Proteome of cerebellar crus II of a human child (1 to 359 of 1438)

Tissue pieces were taken from crus II, part of the posterior ansiform lobule, of a formalin-fixed cerebellum from one young child and analysed by shotgun proteomics. Crus II belongs to the lateral posterior cerebellum, which is linked with association cortex. Protein amounts were estimated from normalized spectral counts.

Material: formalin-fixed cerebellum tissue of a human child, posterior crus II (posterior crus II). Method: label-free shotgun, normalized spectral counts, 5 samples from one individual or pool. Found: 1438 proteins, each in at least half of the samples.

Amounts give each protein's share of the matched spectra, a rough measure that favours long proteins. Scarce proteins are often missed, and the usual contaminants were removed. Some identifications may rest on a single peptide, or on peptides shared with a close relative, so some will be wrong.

Rank	Gene name	Description	Amount (ppm)
1	H4C1	Histone H4	13000
2	SPTAN1	Spectrin alpha chain, non-erythrocytic 1	13000
3	GFAP	Glial fibrillary acidic protein	10000
4	SPTBN1	Spectrin beta chain, non-erythrocytic 1	10000
5	H2BC4	Histone H2B type 1-C/E/F/G/I	9100
6	H2BC21	Histone H2B type 2-E	8900
7	YWHAE	14-3-3 protein epsilon	8900
8	PLEC	Plectin	7300
9	ALB	Albumin	5700
10	ACTB	Actin, cytoplasmic 1	5700
11	DPYSL2	Dihydropyrimidinase-related protein 2	5400
12	ENO2	Gamma-enolase	5200
13	PKM	Pyruvate kinase	5200
14	ATP5F1B	ATP synthase F(1) complex subunit beta, mitochondrial	5100
15	ATP1A1	Sodium/potassium-transporting ATPase subunit alpha-1	5000
16	STXBP1	Syntaxin-binding protein 1	4900
17	SNAP25	Synaptosomal-associated protein 25	4800
18	H1-4	Histone H1.4	4600
19	CALM3	Calmodulin-3	4600
20	NEFM	160 kDa neurofilament protein	4500
21	CNTN1	Contactin-1	4400
22	TUBA1C	Tubulin alpha chain	4400
23	ANK2	Ankyrin-2	4200
24	STX1B	Syntaxin-1B	4200
25	ATP1A2	Sodium/potassium-transporting ATPase subunit alpha	4100
26	HSPA8	Heat shock cognate 71 kDa protein	4100
27	NEFL	Neurofilament light polypeptide	4100
28	H2AC6	Histone H2A type 1-C	4000
29	ALDOC	Fructose-bisphosphate aldolase C	4000
30	HSP90AA1	Heat shock protein HSP 90-alpha	3900
31	ATP1A3	Sodium/potassium-transporting ATPase subunit alpha-3	3800
32	ENO1	Alpha-enolase	3700
33	VCP	Transitional endoplasmic reticulum ATPase	3600
34	H1-2	Histone H1.2	3600
35	H1-3	Histone H1.3	3600
36	GAPDH	Glyceraldehyde-3-phosphate dehydrogenase	3600
37	ATP5F1A	ATP synthase F(1) complex subunit alpha, mitochondrial	3500
38	YWHAZ	14-3-3 protein zeta/delta	3500
39	YWHAG	14-3-3 protein gamma	3500
40	HSP90AB1	Heat shock protein HSP 90-beta	3400
41	YWHAB	14-3-3 protein beta/alpha	3300
42	INA	Alpha-internexin	3300
43	TALDO1	Transaldolase	3300
44	HSPA5	Endoplasmic reticulum chaperone BiP	3200
45	TUBA4A	Tubulin alpha-4A chain	3200
46	SPTBN2	Spectrin beta chain, non-erythrocytic 2	3200
47	ANXA5	Annexin A5	3100
48	TNR	Tenascin-R	3100
49	ATP2B2	Plasma membrane calcium-transporting ATPase 2	3100
50	CKB	Creatine kinase B-type	3100
51	TUBB4A	Tubulin beta-4A chain	3100
52	LMNB2	Lamin-B2	3100
53	MAP1B	Microtubule-associated protein 1B	3000
54	TUBB2A	Tubulin beta-2A chain	2900
55	ANXA6	Annexin A6	2900
56	TUBB4B	Tubulin beta-4B chain	2900
57	VIM	Vimentin	2900
58	TUBB	Tubulin beta chain	2900
59	DYNC1H1	Cytoplasmic dynein 1 heavy chain 1	2900
60	HSPA1B	Heat shock 70 kDa protein 1B	2800
61	PGK1	Phosphoglycerate kinase 1	2800
62	CAND1	Cullin-associated NEDD8-dissociated protein 1	2800
63	GNAO1	Guanine nucleotide-binding protein G(o) subunit alpha	2700
64	hCG_2039566	Histone H2A	2700
65	HBA1	Hemoglobin subunit alpha	2600
66	PYGB	Glycogen phosphorylase, brain form	2600
67	NCAM1	Neural cell adhesion molecule 1	2600
68	ACTA1	Actin, alpha skeletal muscle	2600
69	HBB	Hemoglobin subunit beta	2600
70	CLTC	Clathrin heavy chain 1	2600
71	ALDOA	Fructose-bisphosphate aldolase	2500
72	YWHAH	14-3-3 protein eta	2500
73	HNRNPK	Heterogeneous nuclear ribonucleoprotein K	2500
74	DDAH1	N(G),N(G)-dimethylarginine dimethylaminohydrolase 1	2500
75	AP2A2	AP-2 complex subunit alpha-2	2400
76	H3C15	Histone H3.2	2400
77	TPI1	Triosephosphate isomerase	2400
78	H2BC1	Histone H2B type 1-A	2400
79	YWHAQ	14-3-3 protein theta	2400
80	NPEPPS	Puromycin-sensitive aminopeptidase	2400
81	PVALB	Parvalbumin alpha	2300
82	PARK7	Parkinson disease protein 7	2300
83	CALB2	Calretinin	2300
84	UBA1	Ubiquitin-like modifier-activating enzyme 1	2300
85	H3-7	Histone H3-7	2300
86	NEFH	Neurofilament heavy polypeptide	2300
87	UBC	Polyubiquitin-C	2300
88	BASP1	Brain acid soluble protein 1	2300
89	H2AX	Histone H2AX	2200
90	PRDX2	Peroxiredoxin-2	2200
91	GLUD1	Glutamate dehydrogenase 1, mitochondrial	2200
92	ATP2B1	Plasma membrane calcium-transporting ATPase 1	2200
93	TPM4	Tropomyosin alpha-4 chain	2200
94	SH3GL2	Endophilin-A1	2200
95	ATP6V1A	V-type proton ATPase catalytic subunit A	2200
96	LDHB	L-lactate dehydrogenase	2200
97	A0A0B4J269	G_PROTEIN_RECEP_F1_2 domain-containing protein	2100
98	MBP	Myelin basic protein	2100
99	L1CAM	Neural cell adhesion molecule L1	2100
100	ATP2B4	Plasma membrane calcium-transporting ATPase 4	2100
101	AP2A1	AP-2 complex subunit alpha-1	2100
102	NFASC	Neurofascin	2000
103	DNM1	Dynamin GTPase	2000
104	C3	Complement C3	2000
105	PRDX6	Peroxiredoxin-6	2000
106	SERPINA1	Alpha-1-antitrypsin	2000
107	LMNB1	Lamin-B1	2000
108	H1-5	Histone H1.5	2000
109	NCL	Nucleolin	2000
110	FASN	Fatty acid synthase	1900
111	RAB2A	Ras-related protein Rab-2A	1900
112	PALM	Paralemmin-1	1900
113	S100B	Protein S100-B	1900
114	HSP90B1	Endoplasmin	1900
115	PGM1	Phosphoglucomutase-1	1900
116	TKT	Transketolase	1900
117	STX1A	Syntaxin-1A	1900
118	ETFB	Electron transfer flavoprotein subunit beta	1900
119	HBD	Hemoglobin subunit delta	1900
120	HPCAL1	Hippocalcin-like protein 1	1800
121	SRCIN1	SRC kinase-signaling inhibitor 1	1800
122	PGAM1	Phosphoglycerate mutase 1	1800
123	NRCAM	Neuronal cell adhesion molecule	1800
124	CEND1	Cell cycle exit and neuronal differentiation protein 1	1800
125	PDIA3	Protein disulfide-isomerase A3	1800
126	ANXA2	Annexin	1800
127	GDI1	Rab GDP dissociation inhibitor alpha	1800
128	ATP2B3	Plasma membrane calcium-transporting ATPase 3	1800
129	PGAM2	Phosphoglycerate mutase 2	1800
130	ILF3	Interleukin enhancer-binding factor 3	1800
131	GANAB	Neutral alpha-glucosidase AB	1800
132	TPM1	Tropomyosin alpha-1 chain	1800
133	MAPT	Microtubule-associated protein	1800
134	HK1	Hexokinase-1	1700
135	DBI	Acyl-CoA-binding protein	1700
136	MARCKS	Myristoylated alanine-rich C-kinase substrate	1700
137	TUBB6	Tubulin beta-6 chain	1700
138	IGSF8	Immunoglobulin superfamily member 8	1700
139	PEBP1	Phosphatidylethanolamine-binding protein 1	1700
140	FTL	Ferritin light chain	1700
141	PPP3CA	Protein phosphatase 3 catalytic subunit alpha	1700
142	CALB1	Calbindin	1700
143	TPM3	Tropomyosin alpha-3 chain	1700
144	MDH1	Malate dehydrogenase, cytoplasmic	1700
145	ATP6V1B2	V-type proton ATPase subunit B, brain isoform	1600
146	ITPR1	Inositol 1,4,5-trisphosphate receptor type 1	1600
147	SIRPA	Tyrosine-protein phosphatase non-receptor type substrate 1	1600
148	RBMX	RNA-binding motif protein, X chromosome	1600
149	SCRN1	Secernin-1	1600
150	APOE	Apolipoprotein E	1600
151	BCAN	Brevican core protein	1600
152	DNM3	Dynamin-3	1600
153	GAP43	Neuromodulin	1500
154	HSPD1	60 kDa heat shock protein, mitochondrial	1500
155	H2AZ2	Histone H2A.V	1500
156	MAPK1	Mitogen-activated protein kinase 1	1500
157	LDHA	L-lactate dehydrogenase A chain	1500
158	KPNB1	Importin subunit beta-1	1500
159	NHERF1	Na(+)/H(+) exchange regulatory cofactor NHE-RF1	1500
160	PRDX1	Peroxiredoxin-1	1500
161	NAPB	Beta-soluble NSF attachment protein	1500
162	HDGF	Hepatoma-derived growth factor	1500
163	GPI	Glucose-6-phosphate isomerase	1500
164	CRYM	Ketimine reductase mu-crystallin	1400
165	DNM1L	Dynamin-1-like protein	1400
166	COL1A2	Collagen alpha-2(I) chain	1400
167	A2M	Alpha-2-macroglobulin	1400
168	TMSB4X	Thymosin beta-4	1400
169	CCT8	T-complex protein 1 subunit theta	1400
170	CTSD	Cathepsin D	1400
171	PHB1	Prohibitin 1	1400
172	SNCA	Alpha-synuclein	1400
173	GOT1	Aspartate aminotransferase, cytoplasmic	1400
174	MAP1A	Microtubule-associated protein 1A	1400
175	MECP2	Methyl-CpG-binding protein 2	1400
176	VCAN	Versican core protein	1400
177	PRDX5	Peroxiredoxin-5, mitochondrial	1400
178	SNAP91	Clathrin coat assembly protein AP180	1400
179	HNRNPU	Heterogeneous nuclear ribonucleoprotein U	1300
180	GDI2	Rab GDP dissociation inhibitor beta	1300
181	VCL	Vinculin	1300
182	EPB41L3	Band 4.1-like protein 3	1300
183	ALDH1A1	Aldehyde dehydrogenase 1A1	1300
184	SYN1	Synapsin-1	1300
185	APEX1	DNA repair nuclease/redox regulator APEX1	1300
186	PGRMC1	Membrane-associated progesterone receptor component 1	1300
187	STMN1	Stathmin	1300
188	VSNL1	Visinin-like protein 1	1300
189	COL1A1	Collagen alpha-1(I) chain	1300
190	UBE2N	Ubiquitin-conjugating enzyme E2 N	1300
191	MDH2	Malate dehydrogenase, mitochondrial	1300
192	SPTB	Spectrin beta chain, erythrocytic	1200
193	EEF1A1P5	Putative elongation factor 1-alpha-like 3	1200
194	HP1BP3	Heterochromatin protein 1-binding protein 3	1200
195	AHNAK	Neuroblast differentiation-associated protein AHNAK	1200
196	DPYSL3	Dihydropyrimidinase-related protein 3	1200
197	APOA1	Apolipoprotein A-I	1200
198	HP	Haptoglobin	1200
199	SLC8A2	Sodium/calcium exchanger 2	1200
200	MACROH2A1	Core histone macro-H2A.1	1200
201	FTH1	Ferritin heavy chain	1200
202	COX5A	Cytochrome c oxidase subunit 5A, mitochondrial	1200
203	CRMP1	Dihydropyrimidinase-related protein 1	1200
204	ORM2	Alpha-1-acid glycoprotein 2	1200
205	AP2B1	AP complex subunit beta	1100
206	ATP5PO	ATP synthase peripheral stalk subunit OSCP, mitochondrial	1100
207	HSPA2	Heat shock-related 70 kDa protein 2	1100
208	EPPK1	Epiplakin	1100
209	PAFAH1B1	Platelet-activating factor acetylhydrolase IB subunit beta	1100
210	PCMT1	Protein-L-isoaspartate(D-aspartate) O-methyltransferase	1100
211	PPP3CB	Serine/threonine-protein phosphatase 2B catalytic subunit beta isoform	1100
212	KCTD12	BTB/POZ domain-containing protein KCTD12	1100
213	TAGLN3	Transgelin-3	1100
214	CRYAB	Alpha-crystallin B chain	1100
215	HNRNPA2B1	Heterogeneous nuclear ribonucleoproteins A2/B1	1100
216	ST13	Hsc70-interacting protein	1100
217	AKAP12	A-kinase anchor protein 12	1100
218	VAPA	Vesicle-associated membrane protein-associated protein A	1100
219	CFL1	Cofilin-1	1100
220	EEF2	Elongation factor 2	1100
221	PDIA4	Protein disulfide-isomerase A4	1100
222	DNM2	Dynamin-2	1100
223	PPP2R1A	Serine/threonine-protein phosphatase 2A 65 kDa regulatory subunit A alpha isoform	1100
224	LMNA	Prelamin-A/C	1100
225	MYL12A	Myosin regulatory light chain 12A	1100
226	ILF2	Interleukin enhancer-binding factor 2	1100
227	UQCRB	Cytochrome b-c1 complex subunit 7	1100
228	PEA15	Astrocytic phosphoprotein PEA-15	1100
229	GSN	Gelsolin	1100
230	HSPE1	10 kDa heat shock protein, mitochondrial	1000
231	IGHG1	Immunoglobulin heavy constant gamma 1	1000
232	CAPN1	Calpain-1 catalytic subunit	1000
233	EPB41L1	Band 4.1-like protein 1	1000
234	CCT6A	T-complex protein 1 subunit zeta	1000
235	CKMT1A	Creatine kinase U-type, mitochondrial	1000
236	CCT3	T-complex protein 1 subunit gamma	1000
237	DARS1	Aspartate--tRNA ligase, cytoplasmic	1000
238	SYT1	Synaptotagmin-1	1000
239	CS	Citrate synthase	1000
240	CYFIP2	Cytoplasmic FMR1-interacting protein 2	1000
241	MAP2	Microtubule-associated protein	980
242	PTPRZ1	Receptor-type tyrosine-protein phosphatase zeta	980
243	NTM	Neurotrimin	980
244	QDPR	Dihydropteridine reductase	970
245	TNC	Tenascin	970
246	CAT	Catalase	960
247	HNRNPC	Heterogeneous nuclear ribonucleoproteins C1/C2	960
248	SLC25A4	ADP/ATP translocase 1	960
249	PSMA7	Proteasome subunit alpha type-7	960
250	P4HB	Protein disulfide-isomerase	960
251	SLC25A11	Mitochondrial 2-oxoglutarate/malate carrier protein	950
252	ACTR2	Actin-related protein 2	950
253	ADD2	Beta-adducin	950
254	EEF1A2	Elongation factor 1-alpha 2	950
255	NPTN	Neuroplastin	950
256	ATP6V0A1	V-type proton ATPase 116 kDa subunit a 1	940
257	HNRNPA3	Heterogeneous nuclear ribonucleoprotein A3	930
258	PFN1	Profilin-1	920
259	MSN	Moesin	920
260	CCT4	T-complex protein 1 subunit delta	920
261	GNAI1	Guanine nucleotide-binding protein G(i) subunit alpha-1	920
262	XRCC6	X-ray repair cross-complementing protein 6	920
263	RAB6A	Ras-related protein Rab-6A	920
264	LRP1	Prolow-density lipoprotein receptor-related protein 1	920
265	APMAP	Adipocyte plasma membrane-associated protein	910
266	H1-10	Histone H1.10	910
267	RAB3A	Ras-related protein Rab-3A	910
268	AMPH	Amphiphysin	910
269	PSIP1	PC4 and SFRS1-interacting protein	900
270	TLN2	Talin-2	900
271	HDHD2	Haloacid dehalogenase-like hydrolase domain-containing protein 2	900
272	HSPB1	Heat shock protein beta-1	900
273	NAPA	Alpha-soluble NSF attachment protein	900
274	CAPZB	F-actin-capping protein subunit beta	890
275	GNAS	Guanine nucleotide-binding protein G(s) subunit alpha isoforms XLas	870
276	SLC25A5	ADP/ATP translocase 2	870
277	CORO1A	Coronin-1A	870
278	CCAR2	Cell cycle and apoptosis regulator protein 2	870
279	HNRNPA1	Helix-destabilizing protein	870
280	GPM6A	Neuronal membrane glycoprotein M6-a	870
281	MAP4	Microtubule-associated protein	870
282	CNP	2',3'-cyclic-nucleotide 3'-phosphodiesterase	870
283	SERPINA3	Alpha-1-antichymotrypsin	870
284	SLC3A2	4F2 cell-surface antigen heavy chain	870
285	BSG	Basigin	870
286	FABP7	Fatty acid-binding protein, brain	870
287	PTMS	Parathymosin	860
288	CBR1	Carbonyl reductase [NADPH] 1	860
289	CANX	Calnexin	860
290	TBCA	Tubulin-specific chaperone A	850
291	NME1-NME2	Nucleoside diphosphate kinase	850
292	CNDP2	Cytosolic non-specific dipeptidase	850
293	SNCG	Gamma-synuclein	850
294	GNB1	Guanine nucleotide-binding protein G(I)/G(S)/G(T) subunit beta-1	850
295	LSAMP	Limbic system-associated membrane protein	850
296	H1-0	Histone H1.0	850
297	PPIA	Peptidyl-prolyl cis-trans isomerase A	850
298	ARG1	Arginase-1	850
299	CADM2	Cell adhesion molecule 2	850
300	SNRPF	Small nuclear ribonucleoprotein F	840
301	CCT2	T-complex protein 1 subunit beta	840
302	MYL6	Myosin light polypeptide 6	840
303	NUCKS1	Nuclear ubiquitous casein and cyclin-dependent kinase substrate 1	840
304	EHD1	EH domain-containing protein 1	820
305	TCP1	T-complex protein 1 subunit alpha	820
306	HNRNPM	Heterogeneous nuclear ribonucleoprotein M	820
307	VDAC2	Non-selective voltage-gated ion channel VDAC2	820
308	SLC25A12	Electrogenic aspartate/glutamate antiporter SLC25A12, mitochondrial	820
309	NES	Nestin	820
310	ALDH9A1	4-trimethylaminobutyraldehyde dehydrogenase	810
311	RAB6B	Ras-related protein Rab-6B	810
312	BIN1	Myc box-dependent-interacting protein 1	810
313	ATP5F1C	ATP synthase F(1) complex subunit gamma, mitochondrial	810
314	STIP1	Stress-induced-phosphoprotein 1	810
315	HSPA4	Heat shock 70 kDa protein 4	800
316	SOGA3	Protein SOGA3	800
317	RAP1GDS1	Rap1 GTPase-GDP dissociation stimulator 1	800
318	IGHG2	Immunoglobulin heavy constant gamma 2	800
319	COTL1	Coactosin-like protein	800
320	CAMK2B	Calcium/calmodulin-dependent protein kinase type II subunit beta	800
321	PTMA	Prothymosin alpha	800
322	RBMXL1	RNA binding motif protein, X-linked-like-1	800
323	ATP5ME	ATP synthase F(0) complex subunit e, mitochondrial	800
324	SEPTIN5	Septin-5	800
325	NPM1	Nucleophosmin	790
326	PDXP	Chronophin	780
327	NCDN	Neurochondrin	770
328	DCXR	L-xylulose reductase	770
329	RAB1A	Ras-related protein Rab-1A	770
330	ACTN4	Alpha-actinin-4	770
331	CADM3	Cell adhesion molecule 3	770
332	GLO1	Lactoylglutathione lyase	770
333	NSF	Vesicle-fusing ATPase	770
334	ATP6V1D	V-type proton ATPase subunit D	760
335	PDIA6	Protein disulfide-isomerase A6	760
336	EEF1G	Elongation factor 1-gamma	760
337	NEGR1	Neuronal growth regulator 1	760
338	HSD17B10	3-hydroxyacyl-CoA dehydrogenase type-2	760
339	CAMK2D	Calcium/calmodulin-dependent protein kinase	760
340	TF	Serotransferrin	760
341	UCHL1	Ubiquitin carboxyl-terminal hydrolase	760
342	CACNA2D2	Voltage-dependent calcium channel subunit alpha-2/delta-2	750
343	ALDH5A1	Succinate-semialdehyde dehydrogenase, mitochondrial	750
344	GARS1	Diadenosine tetraphosphate synthetase	750
345	CYFIP1	Cytoplasmic FMR1-interacting protein 1	730
346	CNTN2	Contactin-2	730
347	VAT1L	Synaptic vesicle membrane protein VAT-1 homolog-like	720
348	ALAD	Delta-aminolevulinic acid dehydratase	720
349	THY1	Thy-1 antigen	720
350	SLC1A3	Excitatory amino acid transporter 1	720
351	FABP5	Fatty acid-binding protein 5	720
352	OPCML	Opioid-binding protein/cell adhesion molecule	720
353	HUWE1	E3 ubiquitin-protein ligase HUWE1	720
354	SLC25A6	ADP/ATP translocase 3	710
355	CCT5	T-complex protein 1 subunit epsilon	710
356	TKFC	Triokinase/FMN cyclase	710
357	SEPTIN9	Septin-9	710
358	PPP1R7	Protein phosphatase 1 regulatory subunit 7	710
359	BSN	Protein bassoon	710

Cytoskeletal and synaptic proteins rank high, among them spectrins, neurofilament light and medium chains, alpha-internexin, SNAP25 and syntaxin-1B. GFAP ranks high, reflecting astrocytes and Bergmann glia. Albumin indicates some retained blood. Values are shares of total spectral counts, not absolute amounts, and the five samples are tissue pieces from a single child.